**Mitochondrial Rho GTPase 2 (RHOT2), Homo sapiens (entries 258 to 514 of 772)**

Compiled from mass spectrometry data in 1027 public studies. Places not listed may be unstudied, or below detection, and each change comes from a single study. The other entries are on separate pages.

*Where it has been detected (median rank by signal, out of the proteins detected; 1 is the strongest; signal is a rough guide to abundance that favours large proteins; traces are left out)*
* Ewing sarcoma xenograft tumors (Homo sapiens with Mus musculus) — rank 2200 of 5600 (1 study)
* AML blasts — rank 2200 of 5800 (2 studies)
* liver metastasis — rank 2400 of 7000 (1 study)
* bronchial epithelial cells — rank 2000 of 4600 (2 studies, 1600 to 2400)
* left ventricle myocardium — rank 1500 of 2700 (1 study)
* left ventricle — rank 2200 of 5600 (4 studies, 1300 to 2500)
* patient-derived tumoroids — rank 2400 of 6600 (1 study)
* CuFi-5 cells — rank 1800 of 3700 (1 study)
* HEK293T cells (Homo sapiens with Severe acute respiratory syndrome coronavirus 2) — rank 2100 of 5200 (1 study)
* cardiac organoids — rank 2100 of 5200 (2 studies, 2100 to 2200)
* kidney cortex — rank 2000 of 4600 (2 studies, 1900 to 2100)
* NBL-S cells — rank 1900 of 3900 (1 study)
* iPS cells — rank 1800 of 3800 (4 studies, 1400 to 2000)
* fibroblasts (Homo sapiens with human cytomegalovirus) — rank 2400 of 6600 (1 study)
* SKM-1 cells — rank 2300 of 6000 (1 study)
* ML-2 cells — rank 2300 of 5800 (1 study)
* ovarian tumor — rank 2600 of 7300 (3 studies, 2100 to 2700)
* induced neurons — rank 2500 of 6700 (4 studies, 660 to 3800)
* VCaP cells — rank 2400 of 6300 (2 studies, 2100 to 2700)
* colorectal tumor — rank 2300 of 6100 (3 studies, 2000 to 2700)
* A549 cells (Homo sapiens with Influenza B virus) — rank 2200 of 5300 (1 study)
* KURAMOCHI cells — rank 2200 of 5100 (1 study)
* HPAF-II cells — rank 2100 of 4900 (1 study)
* KCNR cells — rank 2800 of 8700 (1 study)
* colon mucosa — rank 2000 of 4200 (3 studies, 2000 to 2400)
* MO3.13 cells — rank 1500 of 2400 (2 studies, 1200 to 1800)
* NCI-H2030 cells — rank 2300 of 5600 (2 studies, 1500 to 3100)
* myotubes — rank 1500 of 2500 (1 study)
* EA.hy926 cells — rank 2700 of 7900 (2 studies, 2600 to 2800)
* liver — rank 2100 of 4800 (16 studies, middle half 2000 to 2400)
* SW480 cells — rank 2600 of 7400 (6 studies, 1800 to 3200)
* HEK293T cells — rank 2300 of 5800 (31 studies, middle half 1800 to 3000)
* HEL cells — rank 2300 of 5500 (1 study)
* SNU-C5 cells (Homo sapiens with Escherichia coli) — rank 2900 of 9100 (1 study)
* peripheral blood leukocytes — rank 2000 of 4100 (1 study)
* MelJuSo cells — rank 2200 of 5000 (2 studies, 1600 to 2800)
* IMR-90 cells — rank 2700 of 7500 (1 study)
* paraganglioma — rank 1800 of 3500 (1 study)
* MAST109 cells — rank 2900 of 8700 (1 study)
* PC-3 cells — rank 2500 of 6600 (8 studies, middle half 2000 to 2800)
* HK-2 cells — rank 2100 of 4600 (2 studies, 1700 to 2500)
* SK-N-BE(2)-C cells — rank 2100 of 4700 (1 study)
* colon submucosa/wall — rank 1700 of 3000 (1 study)
* K029A cells — rank 2500 of 6600 (1 study)
* iPSC-derived macrophages — rank 2300 of 5300 (3 studies, 1900 to 2500)
* H1975 cells — rank 1700 of 3000 (1 study)
* bronchoalveolar lavage fluid — rank 2100 of 4600 (1 study)
* SGBS preadipocytes — rank 1600 of 2600 (1 study)
* KMS-34 cells — rank 2100 of 4700 (1 study)
* DU145 cells — rank 2500 of 6200 (2 studies, 2300 to 2600)
* iPSC-derived cardioids — rank 2100 of 4600 (1 study)
* hepatocytes — rank 1900 of 3500 (7 studies, 1500 to 2400)
* SNU-423 cells — rank 2500 of 6600 (1 study)
* Mast97 cells — rank 2900 of 8700 (1 study)
* THP-1 cells — rank 2200 of 5100 (15 studies, middle half 1800 to 2500)
* Hs 578T cells — rank 2400 of 5800 (1 study)
* RT-112 cells — rank 1600 of 2600 (1 study)
* ERα-CALUX cells — rank 2200 of 4700 (1 study)
* brain organoids (Homo sapiens with Oropouche virus) — rank 2300 of 5200 (1 study)
* ovarian carcinoma — rank 2100 of 4400 (1 study)
* PL-21 cells — rank 2400 of 5700 (1 study)
* H1944 cells — rank 1600 of 2700 (1 study)
* THP-1 macrophages (Homo sapiens with Vaccinia virus) — rank 2700 of 7200 (1 study)
* 2102Ep cells — rank 1800 of 3200 (1 study)
* oral squamous cell carcinoma — rank 2100 of 4600 (1 study)
* H9 embryonic stem cells — rank 2100 of 4600 (1 study)
* OMM2.3 cells — rank 1800 of 3300 (1 study)
* SW480 and SW620 cells — rank 1900 of 3700 (1 study)
* NCI-H838 cells — rank 1800 of 3100 (1 study)
* HEL92.1.7 cells — rank 2400 of 5800 (1 study)
* N/TERT keratinocytes — rank 2200 of 4700 (1 study)
* mature monocyte-derived dendritic cells — rank 2000 of 3800 (1 study)
* testis — rank 2400 of 5700 (1 study)
* memory T cells — rank 2400 of 5500 (1 study)
* chronic lymphocytic leukemia cells — rank 2000 of 3800 (3 studies, 1800 to 2900)
* RS4;11 cells — rank 2400 of 5800 (1 study)
* pancreatic islets — rank 2400 of 5800 (2 studies, 1900 to 3000)
* glioblastoma stem cells — rank 1700 of 2900 (2 studies, 1300 to 2200)
* MDA-MB-415 cells — rank 2000 of 4000 (1 study)
* iPSC-derived neurons — rank 2700 of 6900 (5 studies, 1500 to 3500)
* LS174T cells — rank 2200 of 4700 (2 studies, 2100 to 2300)
* T-ALL cells — rank 2800 of 7500 (1 study)
* cholangiocytes — rank 2800 of 7500 (1 study)
* MRC-5 cells — rank 2200 of 4700 (2 studies, 2000 to 2400)
* SCaBER cells — rank 2400 of 5400 (1 study)
* esophagus — rank 2500 of 5900 (2 studies, 2100 to 2900)
* pancreatic β-like cell spheroids — rank 1600 of 2400 (1 study)
* monocyte-derived mature dendritic cells — rank 2000 of 3900 (1 study)
* LN-18 cells — rank 1500 of 2300 (1 study)
* A549-ACE2 cells (Homo sapiens with Severe acute respiratory syndrome-related coronavirus) — rank 2400 of 5700 (1 study)
* CD34+ hematopoietic stem/progenitor cells — rank 2700 of 7000 (1 study)
* mesangial cells — rank 2700 of 6800 (1 study)
* SKOV3-IP1 cells — rank 2600 of 6300 (1 study)
* NB4 cells — rank 2500 of 6000 (1 study)
* pelvis — rank 2400 of 5400 (1 study)
* head and neck squamous cell carcinoma tumor — rank 3100 of 9200 (1 study)
* HFF-1 cells — rank 2400 of 5400 (3 studies, 200 to 3000)
* H441 cells — rank 2900 of 7600 (3 studies, 1400 to 3100)
* hippocampus — rank 2400 of 5300 (1 study)
* myocardium — rank 2600 of 6000 (1 study)
* Huh7 cells — rank 2800 of 7400 (9 studies, middle half 2500 to 3200)
* A1847 cells — rank 2200 of 4400 (1 study)
* peripheral blood mononuclear cells — rank 2600 of 6100 (4 studies, 1600 to 3300)
* Huh7 cells (Homo sapiens with Severe acute respiratory syndrome coronavirus 2) — rank 2900 of 7600 (1 study)
* temporal cortex — rank 2300 of 4800 (2 studies, 2100 to 2500)
* 293T cells — rank 2900 of 7600 (1 study)
* PeTa cells — rank 2000 of 3700 (1 study)
* endothelial cells — rank 2200 of 4300 (1 study)
* placenta barrier model — rank 2800 of 7000 (1 study)
* hepatic stellate cells — rank 2700 of 6400 (1 study)
* stem cell-derived cerebral organoids — rank 2500 of 5600 (1 study)
* SW620 cells — rank 2800 of 6800 (3 studies, 1800 to 3200)
* HMy2.C1R cells — rank 3000 of 7700 (1 study)
* rectal cancer — rank 2100 of 4000 (1 study)
* Caco-2 cells — rank 2600 of 6000 (4 studies, 1600 to 3900)
* pericytes — rank 2700 of 6500 (1 study)
* white matter — rank 2200 of 4100 (2 studies, 850 to 3500)
* U251 cells — rank 2500 of 5400 (3 studies, 2100 to 2800)
* AC16 cells — rank 2700 of 6500 (2 studies, 2000 to 3400)
* valve interstitial cells — rank 3000 of 7600 (1 study)
* CD34+ bone marrow cells — rank 2200 of 4100 (1 study)
* DLD-1 cells — rank 2300 of 4600 (7 studies, 1700 to 3400)
* cerebellum — rank 2100 of 3800 (3 studies, 2100 to 2300)
* pheochromocytoma cells — rank 2100 of 3600 (1 study)
* H1299 cells — rank 3000 of 7500 (2 studies, 2600 to 3300)
* limbal epithelial stem cells — rank 2200 of 4100 (1 study)
* SW48 cells — rank 2000 of 3400 (1 study)
* kidney organoids — rank 2200 of 4200 (1 study)
* tumor — rank 2700 of 6200 (1 study)
* heart — rank 2200 of 4200 (3 studies, 1700 to 2400)
* neural progenitor cells — rank 2900 of 7300 (3 studies, 1900 to 3700)
* 293T cells (Homo sapiens with Severe acute respiratory syndrome coronavirus 2) — rank 3000 of 7600 (1 study)
* meibomian gland carcinoma cells — rank 2100 of 3800 (1 study)
* sperm — rank 2700 of 6300 (2 studies, 1700 to 3800)
* pelvis bone marrow — rank 2600 of 5500 (1 study)
* A549 cells (Homo sapiens with Influenza A virus) — rank 2900 of 7100 (4 studies, 2700 to 3200)
* urothelial cells — rank 3000 of 7500 (1 study)
* urothelial cells (Homo sapiens with BK polyomavirus) — rank 3000 of 7500 (1 study)
* dermal lymphatic endothelial cells — rank 2400 of 4600 (1 study)
* T cells — rank 2200 of 4000 (5 studies, 1600 to 2500)
* left atrium — rank 2500 of 5300 (1 study)
* pancreatic tumor epithelium — rank 1900 of 3200 (1 study)
* ME-1 cells — rank 2600 of 5800 (1 study)
* MUTZ-3 cells — rank 2200 of 4200 (1 study)
* jejunal enterocytes — rank 2700 of 6200 (1 study)
* skull — rank 2300 of 4200 (2 studies, 1800 to 2700)
* Hep3B2.1-7 cells — rank 2800 of 6600 (1 study)
* mature monocyte-derived dendritic cells (Homo sapiens with human herpesvirus 2) — rank 2200 of 3800 (1 study)
* skin — rank 2400 of 4700 (5 studies, 990 to 3300)
* MIA PaCa-2 cells — rank 2700 of 6100 (8 studies, middle half 2300 to 3400)
* Caco-2 cells (Homo sapiens with Severe acute respiratory syndrome coronavirus 2) — rank 2500 of 5100 (4 studies, 1700 to 3200)
* SK-MEL-147 cells — rank 3100 of 8000 (1 study)
* coronary artery endothelial cells — rank 2400 of 4800 (2 studies, 2100 to 2800)
* OMM2.5 cells — rank 2000 of 3400 (1 study)
* heart left ventricle — rank 2600 of 5500 (3 studies, 2000 to 3000)
* brain — rank 2500 of 5100 (2 studies, 2300 to 2700)
* mesenchymal stem cells — rank 2800 of 6300 (3 studies, 1900 to 3600)
* UT-7 cells — rank 2700 of 5900 (1 study)
* iPSC-derived podocytes — rank 2100 of 3400 (1 study)
* iPSC-derived neuronal cells — rank 3100 of 7600 (1 study)
* NCH82 cells — rank 1800 of 2600 (1 study)
* SNU-C5 cells — rank 3100 of 8000 (1 study)
* blood neutrophils — rank 2200 of 3900 (8 studies, middle half 1400 to 2400)
* A549-ACE2 cells — rank 2700 of 5700 (3 studies, 2500 to 3800)
* interventricular septum — rank 2600 of 5400 (1 study)
* MDA-MB-231-LM2 cells — rank 2700 of 5600 (1 study)
* HFFF-TERT fibroblasts (Homo sapiens with Vaccinia virus) — rank 3000 of 6900 (2 studies, 2400 to 3500)
* right atrial appendage — rank 2200 of 3900 (1 study)
* epidermis — rank 1800 of 2600 (1 study)
* adipocytes — rank 2000 of 3000 (1 study)
* platelets — rank 2100 of 3500 (3 studies, 1300 to 2500)
* RPMI-8226 cells — rank 2800 of 6200 (2 studies, 2600 to 3000)
* monocytes — rank 2100 of 3400 (2 studies, 2000 to 2200)
* coronary artery smooth muscle cells — rank 2200 of 3800 (1 study)
* Huh7 cells (Homo sapiens with MERS coronavirus) — rank 3000 of 6900 (1 study)
* skeletal muscle myotubes — rank 2100 of 3400 (2 studies, 2000 to 2200)
* GP2d cells — rank 2800 of 6200 (1 study)
* pleura — rank 2700 of 5500 (1 study)
* brain microvascular endothelial cells — rank 2500 of 4900 (5 studies, 1700 to 2900)
* ileum — rank 2100 of 3500 (1 study)
* pericytes (Homo sapiens with Severe acute respiratory syndrome coronavirus 2) — rank 2900 of 6500 (1 study)
* bronchial epithelial cells (Homo sapiens with Severe acute respiratory syndrome-related coronavirus) — rank 2700 of 5400 (1 study)
* mobilized peripheral blood CD34+ cells — rank 3300 of 8300 (1 study)
* HFFF-TERT fibroblasts — rank 3000 of 6900 (2 studies, 2400 to 3600)
* U937 cells — rank 2800 of 5800 (5 studies, 2700 to 3900)
* epithelial cells — rank 1900 of 2900 (1 study)
* liver sinusoidal endothelial cells — rank 3000 of 6800 (1 study)
* BT-20 cells — rank 3300 of 8100 (1 study)
* ARPE-19 cells — rank 3000 of 6600 (2 studies, 2700 to 3200)
* metastatic pancreatic ductal adenocarcinoma tumor — rank 3000 of 7000 (1 study)
* OE33 cells — rank 2500 of 4600 (2 studies, 2400 to 2500)
* cerebral organoids — rank 2900 of 6100 (6 studies, 1600 to 4100)
* U1 cells (Homo sapiens with Human immunodeficiency virus 1) — rank 2900 of 6400 (1 study)
* HBEC3-KT cells — rank 2500 of 4600 (1 study)
* naive T cells — rank 2700 of 5400 (1 study)
* frontal cortex — rank 2200 of 3700 (1 study)
* WPMY-1 cells — rank 2000 of 3100 (1 study)
* medulla oblongata — rank 2000 of 2900 (1 study)
* SUM159PT cells — rank 2800 of 5600 (5 studies, 2100 to 3500)
* mature monocyte-derived dendritic cells (Homo sapiens with human herpesvirus 1) — rank 2300 of 3800 (1 study)
* HFFF-TERT fibroblasts (Homo sapiens with human cytomegalovirus) — rank 2800 of 5800 (1 study)
* RPE1 cells — rank 2500 of 4600 (3 studies, 1900 to 2700)
* germinal vesicle oocytes — rank 2900 of 6000 (1 study)
* KG-1a cells — rank 2900 of 6000 (1 study)
* teratoma — rank 2200 of 3400 (1 study)
* leukemic stem/progenitor cells — rank 3300 of 7800 (1 study)
* EBC-1 cells — rank 3100 of 7100 (1 study)
* iPSC-derived cardiomyocyte differentiation culture — rank 2500 of 4400 (1 study)
* colon — rank 2500 of 4300 (3 studies, 1800 to 3000)
* HCT116 cells — rank 2900 of 6000 (22 studies, middle half 2700 to 3700)
* PEER cells — rank 2200 of 3400 (1 study)
* CD4+ CAR-T cells — rank 2700 of 5100 (1 study)
* MDA-MB-231 cells — rank 2800 of 5700 (19 studies, middle half 2400 to 3500)
* A549-ACE2 cells (Homo sapiens with Severe acute respiratory syndrome coronavirus 2) — rank 2800 of 5700 (3 studies, 2500 to 4000)
* cytotrophoblast progenitor cells — rank 2000 of 2900 (1 study)
* pericytes (Homo sapiens with Human immunodeficiency virus 1 with Severe acute respiratory syndrome coronavirus 2) — rank 3000 of 6500 (1 study)
* iPSC-derived astrocytes (Homo sapiens with JC polyomavirus) — rank 3300 of 7600 (1 study)
* SK-OV-3 cells — rank 2600 of 4800 (3 studies, 1700 to 2800)
* HSC-6 cells — rank 2100 of 3200 (1 study)
* MFM223 and MDA-MB-231 cells — rank 3100 of 6900 (1 study)
* pluripotent stem cell-derived neurons — rank 2400 of 4100 (1 study)
* fibroblasts — rank 2900 of 5700 (6 studies, 1100 to 4100)
* temporal lobe — rank 2300 of 3800 (1 study)
* fibroblasts (Homo sapiens with Human betaherpesvirus 5) — rank 3100 of 6900 (1 study)
* pancreatic duct-like organoids — rank 2700 of 5200 (2 studies, 2200 to 3300)
* telencephalic organoids — rank 2900 of 5900 (1 study)
* HFFF-TERT fibroblasts (Homo sapiens with Human betaherpesvirus 5) — rank 3200 of 7000 (2 studies, 2700 to 3700)
* HPAC cells — rank 3000 of 6100 (1 study)
* LM2 cells — rank 3300 of 7400 (1 study)
* Jurkat cells — rank 3200 of 6800 (11 studies, middle half 2700 to 3900)
* Panc 10.05 cells — rank 2800 of 5500 (1 study)
* skin fibroblasts — rank 2400 of 4100 (7 studies, 1300 to 2700)
* induced regulatory T cells — rank 2300 of 3500 (1 study)
* AGS cells — rank 2800 of 5300 (3 studies, 2600 to 3000)
* RPTEC/TERT1 cells — rank 2400 of 4000 (1 study)
* OV81.2 cells — rank 3300 of 7200 (1 study)
* HGEK-16 gingival keratinocytes (Homo sapiens with Aggregatibacter aphrophilus) — rank 2200 of 3300 (1 study)
* bronchial epithelial cells (Homo sapiens with Severe acute respiratory syndrome coronavirus 2) — rank 2800 of 5400 (1 study)
* C3A cells — rank 2300 of 3400 (1 study)
* exocrine pancreas parenchyma — rank 3000 of 5900 (1 study)
* bone marrow mesenchymal stromal cells — rank 2700 of 4800 (2 studies, 2500 to 2900)
* NCI-H1975 cells — rank 2900 of 5500 (2 studies, 2000 to 3800)
* iPSC-derived cortical neurons — rank 2900 of 5500 (2 studies, 2600 to 3100)
* dermal fibroblasts — rank 3000 of 5900 (5 studies, 1200 to 3200)
* BLM cells — rank 3400 of 7700 (1 study)
* stem cell-derived cardiomyocyte aggregates — rank 2500 of 4000 (1 study)
* GAMG cells — rank 3300 of 7000 (2 studies, 2800 to 3800)
* HFF-1 cells (Homo sapiens with Human betaherpesvirus 5) — rank 2800 of 5100 (1 study)
* stem cell-derived islets — rank 2700 of 4700 (1 study)
* DAOY cells — rank 3000 of 5900 (2 studies, 3000 to 3100)
* BJ-5ta cells — rank 3200 of 6400 (1 study)
* NCI-H1568 cells — rank 3400 of 7200 (1 study)
* retinal pigment epithelium — rank 3400 of 7100 (1 study)
* Kasumi-1 cells — rank 3100 of 5900 (1 study)
* renal proximal tubular epithelial cells — rank 3500 of 7500 (1 study)
* blastocyst — rank 3000 of 5800 (1 study)
* monocyte-derived mature dendritic cells (Homo sapiens with Human alphaherpesvirus 1) — rank 2500 of 3900 (1 study)